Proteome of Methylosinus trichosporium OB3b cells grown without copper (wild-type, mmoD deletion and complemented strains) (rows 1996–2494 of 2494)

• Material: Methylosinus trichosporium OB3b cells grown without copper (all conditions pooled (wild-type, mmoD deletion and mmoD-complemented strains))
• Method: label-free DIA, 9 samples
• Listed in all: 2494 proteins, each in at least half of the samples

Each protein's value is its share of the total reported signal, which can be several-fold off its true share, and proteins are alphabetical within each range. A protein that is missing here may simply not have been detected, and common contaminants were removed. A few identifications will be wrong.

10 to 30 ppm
Type I-U CRISPR-associated protein Cas8c (cas8c); histidine kinase (CQW49_00685); AI-2E family transporter (CQW49_00700); Capsular biosynthesis protein (CQW49_00830); Serine/threonine protein phosphatase (CQW49_01195); Glycosyltransferase family 1 protein (CQW49_03310); Hydrogenase maturation factor (CQW49_03580); NAD(P)-dependent oxidoreductase (CQW49_03945); MarR family transcriptional regulator (CQW49_04650); ShlB/FhaC/HecB family hemolysin secretion/activation protein (CQW49_05420); Class I SAM-dependent methyltransferase (CQW49_07025); Carboxymuconolactone decarboxylase family protein (CQW49_07645); DUF4142 domain-containing protein (CQW49_10690); Metal ABC transporter ATP-binding protein (CQW49_12255); ParA family protein (CQW49_12755); Carbonic anhydrase (CQW49_12845); ABC transporter ATP-binding protein (CQW49_13540); GTP-binding protein (CQW49_13605); TetR/AcrR family transcriptional regulator (CQW49_15650); MarR family transcriptional regulator (CQW49_16770); Methyltransferase (CQW49_18810); Oxidoreductase (CQW49_18830); DNA-binding response regulator (CQW49_19200); Methyl-accepting chemotaxis protein (CQW49_19390).
Small ligand-binding sensory domain FIST (CQW49_19470); Serine protease (CQW49_19835); UPF0276 protein CQW49_20370 (CQW49_20370); Response regulator (CQW49_21735); Nitric-oxide reductase large subunit (CQW49_22935); Nicotinate phosphoribosyltransferase (CQW49_23910); Nitrogenase-stabilizing/protective protein NifW (nifW); Single-stranded-DNA-specific exonuclease RecJ (recJ); Ribosomal RNA small subunit methyltransferase A (rsmA); 16S rRNA (Guanine(966)-N(2))-methyltransferase RsmD (rsmD).

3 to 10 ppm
Alanine racemase (alr); Biotin synthase (bioB); Aspartate/glutamate leucyltransferase (bpt); Heme ABC exporter ATP-binding protein CcmA (ccmA); Protein-glutamate methylesterase/protein-glutamine glutaminase (cheB); Methyltransferase (CQW49_00110); CDP-alcohol phosphatidyltransferase (CQW49_00125); Glycosyltransferase family 1 protein (CQW49_00150); DUF1640 domain-containing protein (CQW49_00175); DUF2200 domain-containing protein (CQW49_00245); YkuD domain-containing protein (CQW49_00265); Type II secretion system protein (CQW49_00375); (S)-2-haloacid dehalogenase (CQW49_00570); Glycosyl transferase family 1 (CQW49_00750); Oxidoreductase (CQW49_00765); UDP-N-acetylglucosamine 2-epimerase (Non-hydrolyzing) (CQW49_00780); Methyltransferase FkbM domain-containing protein (CQW49_00795); Class I SAM-dependent methyltransferase (CQW49_00810); DUF7716 domain-containing protein (CQW49_00900); Aldose epimerase (CQW49_00925); DUF1465 domain-containing protein (CQW49_00935); Uncharacterized protein (CQW49_00965).
Putative pre-16S rRNA nuclease (CQW49_01090); N-acetyltransferase (CQW49_01150); DUF839 domain-containing protein (CQW49_01160); 2-dehydropantoate 2-reductase (CQW49_01170); Cytochrome C (CQW49_01190); DUF1640 domain-containing protein (CQW49_01265); Uncharacterized protein (CQW49_01285); Two-component sensor histidine kinase (CQW49_01290); DNA-deoxyinosine glycosylase (CQW49_01340); Glyoxalase (CQW49_01385); Cysteine desulfurase (CQW49_01415); Uncharacterized protein (CQW49_01580); Uncharacterized protein (CQW49_01585); Acriflavine resistance protein B (CQW49_01790); Ferredoxin (CQW49_01860); ABC transporter permease (CQW49_01970); YdcF family protein (CQW49_01975); Uma2 family endonuclease (CQW49_02035); Limonene-1,2-epoxide hydrolase (CQW49_02050); Alpha/beta hydrolase (CQW49_02100); YbjN domain-containing protein (CQW49_02345); glutathione gamma-glutamylcysteinyltransferase (CQW49_02405).
Iron dicitrate transport regulator FecR (CQW49_02425); Uncharacterized protein (CQW49_02670); Pilus assembly protein (CQW49_02730); Chromosomal replication initiator protein DnaA domain-containing protein (CQW49_02855); Abasic site processing protein (CQW49_02945); DNA repair protein MmcB-related protein (CQW49_03040); Class I SAM-dependent methyltransferase (CQW49_03120); Uncharacterized protein (CQW49_03360); SAM-dependent methyltransferase (CQW49_03380); Amino acid permease (CQW49_03385); Energy transducer TonB (CQW49_03395); Sigma-54-dependent Fis family transcriptional regulator (CQW49_03590); Glycosyl transferase family 1 (CQW49_03605); Glycosyltransferase (CQW49_03615); Alpha/beta hydrolase (CQW49_03635); TetR/AcrR family transcriptional regulator (CQW49_03795); DegT/DnrJ/EryC1/StrS aminotransferase (CQW49_03885); UPF0235 protein CQW49_03915 (CQW49_03915); UPF0313 protein CQW49_03935 (CQW49_03935); DUF1254 domain-containing protein (CQW49_04095); Glycerophosphodiester phosphodiesterase (CQW49_04170); (2Fe-2S)-binding protein (CQW49_04205).
Uncharacterized protein (CQW49_04250); N-acetyltransferase (CQW49_04290); Uncharacterized protein (CQW49_04435); DNA translocase FtsK (CQW49_04515); YflT domain-containing protein (CQW49_04560); acylphosphatase (CQW49_04625); Flavodoxin (CQW49_04815); Uncharacterized protein (CQW49_04825); Multidrug transporter AcrB (CQW49_04930); Nickel/cobalt efflux system (CQW49_04970); Heme utilization protein (CQW49_04985); Uncharacterized protein (CQW49_04995); Uncharacterized protein (CQW49_05045); Iron dicitrate transport regulator FecR (CQW49_05110); Ribbon-helix-helix protein, CopG family (CQW49_05125); FAA hydrolase family protein (CQW49_05635); Homogentisate 1,2-dioxygenase (CQW49_05640); Uncharacterized protein (CQW49_05660); Phospholipase D (CQW49_05705); ABC transporter permease (CQW49_05960); ABC transporter ATP-binding protein (CQW49_05965); Uncharacterized protein (CQW49_05985).
Methylated-DNA--[protein]-cysteine S-methyltransferase (CQW49_05995); histidine kinase (CQW49_06120); DUF1491 domain-containing protein (CQW49_06130); SCP domain-containing protein (CQW49_06140); Toxin-antitoxin system HicB family antitoxin (CQW49_06460); Uroporphyrinogen-III synthase (CQW49_06510); Dihydrolipoamide acetyltransferase component of pyruvate dehydrogenase complex (CQW49_06735); Methylamine utilization protein MauG (CQW49_06840); N-acetyltransferase (CQW49_06915); Thiamine biosynthesis protein ThiJ (CQW49_07215); Uncharacterized protein (CQW49_07240); ATP-dependent helicase (CQW49_08010); Type II toxin-antitoxin system RelE/ParE family toxin (CQW49_08015); XRE family transcriptional regulator (CQW49_08020); FAD-dependent oxidoreductase (CQW49_08235); Class I SAM-dependent methyltransferase (CQW49_08590); Ferredoxin-like protein (CQW49_08635); Tetratricopeptide repeat protein (CQW49_08810); Ferredoxin (CQW49_08985); Lectin-like protein BA14k (CQW49_09075); GNAT family N-acetyltransferase (CQW49_09225); Peptide-binding protein (CQW49_09235).
MFS transporter (CQW49_09350); SAM-dependent methyltransferase (CQW49_09485); MacB family efflux pump subunit (CQW49_09570); ABC transporter substrate-binding protein (CQW49_09670); Chemotaxis protein methyltransferase (CQW49_09745); Chemotaxis protein CheW (CQW49_09750); Chemotaxis protein CheW (CQW49_09765); RNA polymerase subunit sigma (CQW49_10080); GNAT family N-acetyltransferase (CQW49_10140); DUF882 domain-containing protein (CQW49_10225); HD family hydrolase (CQW49_10245); Uncharacterized protein (CQW49_10635); DNA-binding protein (CQW49_10675); DUF2202 domain-containing protein (CQW49_10695); TIGR01244 family phosphatase (CQW49_10755); Sel1 repeat family protein (CQW49_10855); Transcriptional regulator (CQW49_10905); DUF4148 domain-containing protein (CQW49_10950); Cytochrome c domain-containing protein (CQW49_10960); HMA domain-containing protein (CQW49_10990); PMT_2 domain-containing protein (CQW49_11245); Cytochrome c-type biogenesis protein (CQW49_11285).
Arsenical resistance operon transcriptional repressor ArsD (CQW49_11485); DUF1348 domain-containing protein (CQW49_11525); Uncharacterized protein (CQW49_11710); DNA-3-methyladenine glycosylase I (CQW49_11900); NUDIX hydrolase (CQW49_11940); Uncharacterized protein (CQW49_12070); RecQ family ATP-dependent DNA helicase (CQW49_12105); Oxidoreductase (CQW49_12120); ABC transporter substrate-binding protein (CQW49_12165); Nitroreductase (CQW49_12315); Aldolase (CQW49_12345); MFS transporter (CQW49_12725); DNA mismatch repair protein MutS (CQW49_12825); MliC domain-containing protein (CQW49_12860); L,D-transpeptidase (CQW49_13145); Anti-sigma factor NepR domain-containing protein (CQW49_13255); Stress-induced protein (CQW49_13265); TetR family transcriptional regulator (CQW49_13300); PIN domain nuclease (CQW49_13390); triphosphoribosyl-dephospho-CoA synthase (CQW49_13485); TonB C-terminal domain-containing protein (CQW49_13615); Uncharacterized protein (CQW49_13635).
Nodulation protein (CQW49_13640); Multidrug transporter subunit MdtC (CQW49_13645); HEXXH motif domain-containing protein (CQW49_13700); HEXXH motif domain-containing protein (CQW49_13710); DUF2852 domain-containing protein (CQW49_13810); H(+)/Cl(-) exchange transporter ClcA (CQW49_13815); Glycosyltransferase (CQW49_14370); Rhodanese (CQW49_14380); Type II toxin-antitoxin system HipA family toxin (CQW49_14540); Thiamine/molybdopterin biosynthesis protein (CQW49_14575); Monooxygenase (CQW49_14745); NmrA family protein (CQW49_14775); Integrase (CQW49_14800); SLATT domain-containing protein (CQW49_14810); TolC family protein (CQW49_14870); Multi-ubiquitin domain-containing protein (CQW49_15115); DUF3800 domain-containing protein (CQW49_15240); Fis family transcriptional regulator (CQW49_15295); Transcriptional regulator AbiEi antitoxin N-terminal domain-containing protein (CQW49_15300); Nucleotidyl transferase AbiEii/AbiGii toxin family protein (CQW49_15305); Transcriptional regulator (CQW49_15360); Permease (CQW49_15440).
NADPH:quinone reductase (CQW49_15550); DUF2218 domain-containing protein (CQW49_15755); ABC transporter ATP-binding protein (CQW49_15895); ABC transporter ATP-binding protein (CQW49_15900); Patatin (CQW49_16005); ADP-ribosylation/crystallin J1 (CQW49_16060); DNA-binding protein (CQW49_16080); Uma2 family endonuclease (CQW49_16135); N-acetyltransferase (CQW49_16585); Group of tr (CQW49_16715); Microcin J25-processing protein McjB C-terminal domain-containing protein (CQW49_16825); DUF1737 domain-containing protein (CQW49_16980); Pilus assembly protein (CQW49_17315); PMT_2 domain-containing protein (CQW49_17345); FUSC family protein (CQW49_17390); PIN domain-containing protein (CQW49_17430); Phosphopantetheine-binding protein (CQW49_17455); Uncharacterized protein (CQW49_17560); Porin family protein (CQW49_17675); Lipoprotein (CQW49_17710); 6-carboxy-5,6,7,8-tetrahydropterin synthase (CQW49_17765); DUF4276 domain-containing protein (CQW49_17780).
Phage repressor protein (CQW49_17805); Flavodoxin (CQW49_17920); Class I SAM-dependent methyltransferase (CQW49_17950); GNAT family N-acetyltransferase (CQW49_17955); DUF937 domain-containing protein (CQW49_18205); DNA helicase (CQW49_18360); TIGR02281 family clan AA aspartic protease (CQW49_18595); LTXXQ motif family protein (CQW49_18825); Replication-associated recombination protein A (CQW49_18845); Porin family protein (CQW49_18850); ArsR family transcriptional regulator (CQW49_19065); ATP synthase protein I (CQW49_19220); Sugar-binding protein (CQW49_19245); Transport permease protein (CQW49_19265); Hydrogenase-4 component E (CQW49_19345); Methyl-accepting chemotaxis protein (CQW49_19605); Response regulator (CQW49_19630); Chemotaxis protein CheW (CQW49_19660); Flagellar hook-associated protein 1 (CQW49_19685); Flagellar biosynthesis regulator FlhF (CQW49_19695); Flagellar protein FliL (CQW49_19760); Cupin domain-containing protein (CQW49_19800).
Amylo-alpha-1,6-glucosidase (CQW49_19810); DUF4239 domain-containing protein (CQW49_19990); Antitoxin (CQW49_20045); Rhomboid family intramembrane serine protease (CQW49_20085); C4-dicarboxylate transporter DctA (CQW49_20195); Copper resistance protein D domain-containing protein (CQW49_20210); Damage-inducible protein DinB (CQW49_20385); Protein kinase (CQW49_20460); HAD family hydrolase (CQW49_20735); Enoyl-CoA hydratase (CQW49_20840); Gamma-glutamylcyclotransferase (CQW49_20955); Uncharacterized protein (CQW49_20975); Flagellar export protein FliJ (CQW49_21130); LysR family transcriptional regulator (CQW49_21140); TonB-dependent receptor (CQW49_21190); Rrf2 family transcriptional regulator (CQW49_21245); Group of tr (CQW49_21285); Enoyl-CoA hydratase/isomerase family protein (CQW49_21500); PtzG (CQW49_21505); Phosphopantetheinyl transferase (CQW49_21545); Zinc-binding dehydrogenase (CQW49_21565); Transcriptional regulator (CQW49_21665).
Iron dicitrate transport regulator FecR (CQW49_21705); TonB-dependent siderophore receptor (CQW49_21840); Iron dicitrate transport regulator FecR (CQW49_21875); NIPSNAP family containing protein (CQW49_21885); TonB-dependent receptor (CQW49_21950); 3'-phosphate/5'-hydroxy nucleic acid ligase (CQW49_22300); DUF3732 domain-containing protein (CQW49_22415); UPF0178 protein CQW49_22425 (CQW49_22425); DUF1640 domain-containing protein (CQW49_22500); XRE family transcriptional regulator (CQW49_22660); Bacteriophage T5 Orf172 DNA-binding domain-containing protein (CQW49_22735); Antitoxin (CQW49_22765); DUF4936 domain-containing protein (CQW49_22830); Phosphosulfolactate synthase (CQW49_22905); DUF1403 family protein (CQW49_22980); Transcriptional regulator (CQW49_23315); Non-ribosomal peptide synthetase (CQW49_23470); TauD/TfdA-like domain-containing protein (CQW49_23475); Antibiotic synthesis protein MbtH (CQW49_23485); Antitoxin (CQW49_23590); Sulfate transport system permease protein CysT (cysT); tRNA-dihydrouridine(20/20a) synthase (dusA).
Biopolymer transport protein ExbD (exbD); Flagellar biosynthesis protein FlhA (flhA); GTPase HflX (hflX); Addiction module antidote protein, HigA family (higA); 4-hydroxyphenylpyruvate dioxygenase (hppD); Hydrogenase maturation factor HypA (hypA); Probable septum site-determining protein MinC (minC); tRNA uridine 5-carboxymethylaminomethyl modification enzyme MnmG (mnmG); Molybdenum cofactor guanylyltransferase (mobA); Molybdenum ABC transporter ATP-binding protein (modC); Protein-methionine-sulfoxide reductase catalytic subunit MsrP (msrP); CDP-diacylglycerol--glycerol-3-phosphate 3-phosphatidyltransferase (pgsA); Release factor glutamine methyltransferase (prmC); Ribosomal RNA large subunit methyltransferase E (rlmE); Endolytic peptidoglycan transglycosylase RlpA (rlpA); Holliday junction ATP-dependent DNA helicase RuvA (ruvA); Protein translocase subunit SecE (secE); tRNA (guanine-N(1)-)-methyltransferase (trmD); N-(5'-phosphoribosyl)anthranilate isomerase (trpF); Urease subunit gamma (ureA); Exodeoxyribonuclease 7 large subunit (xseA); Endoribonuclease YbeY (ybeY).

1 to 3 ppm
Dephospho-CoA kinase (coaE); Prevent-host-death protein (CQW49_00620); Sugar transferase (CQW49_00815); Class I SAM-dependent methyltransferase (CQW49_01955); DUF3426 domain-containing protein (CQW49_01960); Type II toxin-antitoxin system ParD family antitoxin (CQW49_02280); Energy transducer TonB (CQW49_02365); ABC transporter ATP-binding protein (CQW49_02685); Pilus assembly protein PilZ (CQW49_02700); Phospholipase (CQW49_02805); DUF2199 domain-containing protein (CQW49_02905); Uncharacterized protein (CQW49_02970); Mth938-like domain-containing protein (CQW49_03020); Uncharacterized protein (CQW49_03095); Diaminobutyrate--2-oxoglutarate transaminase (CQW49_03170); DUF1810 domain-containing protein (CQW49_03250).
Molybdopterin synthase catalytic subunit (CQW49_03705); Restriction endonuclease (CQW49_03770); Acetyltransferase (CQW49_03890); UPF0260 protein CQW49_04080 (CQW49_04080); DUF1636 domain-containing protein (CQW49_04300); histidine kinase (CQW49_04450); YjbQ family protein (CQW49_04545); GNAT family N-acetyltransferase (CQW49_04670); Response regulator (CQW49_04710); Histidine phosphatase family protein (CQW49_04780); DUF1329 domain-containing protein (CQW49_04820); Uncharacterized protein (CQW49_04830); YkuD domain-containing protein (CQW49_05005); PIN domain-containing protein (CQW49_05120); N-acetyltransferase (CQW49_05375); RNA polymerase sigma factor (CQW49_05605).
Glutathione peroxidase (CQW49_06010); TonB-dependent receptor (CQW49_06320); Allophanate hydrolase (CQW49_06420); N-acetyltransferase (CQW49_06625); ATP-binding protein (CQW49_06740); Type II toxin-antitoxin system PemK/MazF family toxin (CQW49_06805); UPF0102 protein CQW49_06930 (CQW49_06930); Probable multidrug resistance protein NorM (CQW49_07150); DUF2303 domain-containing protein (CQW49_07705); Phage tail protein (CQW49_07920); Peptidase S8 (CQW49_08100); Uncharacterized protein (CQW49_08140); Transcriptional regulator (CQW49_08155); histidine kinase (CQW49_08565); Nitrogen fixation protein NifZ (CQW49_08780); Molecular chaperone DnaJ (CQW49_09035).
Histidine kinase (CQW49_09045); Glycosyl transferase family 1 domain-containing protein (CQW49_09680); Methyl-accepting transducer domain-containing protein (CQW49_09735); Response regulator (CQW49_09775); N-acetyltransferase (CQW49_10150); Uncharacterized protein (CQW49_10600); PIN domain-containing protein (CQW49_10900); DNA-binding response regulator (CQW49_11030); Amino acid ABC transporter substrate-binding protein (CQW49_11085); DUF1624 domain-containing protein (CQW49_11575); N-acetylmuramoyl-L-alanine amidase (CQW49_11775); histidine kinase (CQW49_11835); Aminoacyl-tRNA hydrolase (CQW49_11870); Uncharacterized protein (CQW49_11915); Type II toxin-antitoxin system ParD family antitoxin (CQW49_11975); TetR family transcriptional regulator (CQW49_12410).
TPM domain-containing protein (CQW49_12440); GGDEF domain-containing protein (CQW49_12650); Uncharacterized protein (CQW49_12920); Hydroxymethylglutaryl-CoA lyase (CQW49_12940); Isovaleryl-CoA dehydrogenase (CQW49_12960); GyrI-like domain-containing protein (CQW49_13120); DNA-binding response regulator (CQW49_13570); Glycosyltransferase (CQW49_13780); Methylase (CQW49_13975); XRE family transcriptional regulator (CQW49_14155); XRE family transcriptional regulator (CQW49_14555); Multi-ubiquitin domain-containing protein (CQW49_14560); Membrane fusion protein MtrC (CQW49_14865); Na/Pi cotransporter (CQW49_15140); Uncharacterized protein (CQW49_15255); Probable membrane transporter protein (CQW49_15390).
Plasmid maintenance system killer protein (CQW49_15415); Aminoacetone oxidase family FAD-binding enzyme (CQW49_15535); RNA polymerase sigma factor (CQW49_15730); Protein ImuA (CQW49_15910); rRNA methyltransferase (CQW49_15990); TonB-dependent receptor (CQW49_16265); O-antigen ligase domain-containing protein (CQW49_16540); DNA-binding response regulator (CQW49_16880); Xanthine dehydrogenase (CQW49_16910); DUF4170 domain-containing protein (CQW49_17600); Histidine phosphatase family protein (CQW49_17830); Glycosyltransferase (CQW49_18025); Flagellar hook-length control protein FliK (CQW49_18685); Peptidase M23 domain-containing protein (CQW49_19575); Response regulator (CQW49_19650); STAS domain-containing protein (CQW49_19655).
Methyl-accepting chemotaxis protein (CQW49_19665); Flagellar basal body-associated protein FliL (CQW49_19740); MarR family transcriptional regulator (CQW49_20260); Uncharacterized protein (CQW49_21115); Thiamine biosynthesis protein ThiJ (CQW49_21200); DNA-binding response regulator (CQW49_21385); PIN domain-containing protein (CQW49_21515); Antitoxin (CQW49_21620); DUF938 domain-containing protein (CQW49_22060); Uncharacterized protein (CQW49_22390); Restriction endonuclease (CQW49_22745); Group of tr (CQW49_22820); Transcriptional regulator (CQW49_22975); Carrier domain-containing protein (CQW49_23450); Macrolide ABC transporter permease/ATP-binding protein MacB (CQW49_23495); Short-chain dehydrogenase/reductase SDR (CQW49_23560).
Putative toxin-antitoxin system toxin component, PIN family (CQW49_23860); RES domain-containing protein (CQW49_23930); Flagellar L-ring protein (flgH); Carbamoyltransferase HypF (hypF); Potassium-transporting ATPase ATP-binding subunit (kdpB); Cell division topological specificity factor (minE); GTP 3',8-cyclase (moaA); DNA repair protein RadA (radA); DNA replication and repair protein RecF (recF); Ribonuclease H (rnhA); Phosphoserine phosphatase (serB); tRNA-specific adenosine deaminase (tadA); Urea ABC transporter ATP-binding protein UrtD (urtD); Tyrosine recombinase XerD (xerD).

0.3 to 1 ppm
ATP-dependent dethiobiotin synthetase BioD (bioD); DUF1190 domain-containing protein (CQW49_00395); Glycosyltransferase family 1 protein (CQW49_00785); N-acetyltransferase (CQW49_01520); N-acetyltransferase (CQW49_02155); ShlB/FhaC/HecB family hemolysin secretion/activation protein (CQW49_02380); Bifunctional adenosylcobalamin biosynthesis protein (CQW49_02455); Uncharacterized protein (CQW49_02810); Histidine kinase (CQW49_03085); DNA-binding response regulator (CQW49_03265); RNA polymerase sigma factor (CQW49_03675); Class II aldolase (CQW49_04400); UPF0434 protein CQW49_04865 (CQW49_04865); Calcineurin-like phosphoesterase domain-containing protein (CQW49_05390); DedA family protein (CQW49_05990); Asparagine synthase (CQW49_06650); GGDEF domain-containing protein (CQW49_06710); RNA polymerase sigma factor (CQW49_07180); LRV FeS4 cluster domain-containing protein (CQW49_08820); Alpha/beta hydrolase (CQW49_09095); Efflux RND transporter periplasmic adaptor subunit (CQW49_09575); Polysaccharide deacetylase (CQW49_10135); Molecular chaperone DnaJ (CQW49_10155); TraB/GumN family protein (CQW49_10180); Antitoxin FitA-like ribbon-helix-helix domain-containing protein (CQW49_10815); D-3-phosphoglycerate dehydrogenase (CQW49_10845); PINc domain-containing protein (CQW49_10925).
Class I SAM-dependent methyltransferase (CQW49_11535); Alpha/beta hydrolase (CQW49_12025); AAA family ATPase (CQW49_12310); Alpha/beta hydrolase (CQW49_13090); PepSY domain-containing protein (CQW49_15145); DUF930 domain-containing protein (CQW49_15155); Lysylphosphatidylglycerol synthetase family protein (CQW49_15920); XRE family transcriptional regulator (CQW49_16040); Antitoxin (CQW49_17435); Uncharacterized protein (CQW49_21070); Peptidase S41 (CQW49_22025); Flagella basal body P-ring formation protein FlgA (flgA); Phosphoribosyl-ATP pyrophosphatase (hisE); Probable lipid II flippase MurJ (mviN); Quinolinate synthase (nadA); N-acetylglucosamine-6-phosphate deacetylase (nagA).

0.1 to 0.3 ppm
Nuclear transport factor 2 family protein (CQW49_06795); Peptidase U35 (CQW49_08130); Integrase (CQW49_11685); Spermidine synthase (CQW49_11805); TetR/AcrR family transcriptional regulator (CQW49_13180); ABC transporter (CQW49_17085); 3'-phosphate/5'-hydroxy nucleic acid ligase (CQW49_22355); LPS export ABC transporter periplasmic protein LptC (lptC); Redox-sensitive transcriptional activator SoxR (soxR).

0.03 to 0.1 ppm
DUF1772 domain-containing protein (CQW49_16860).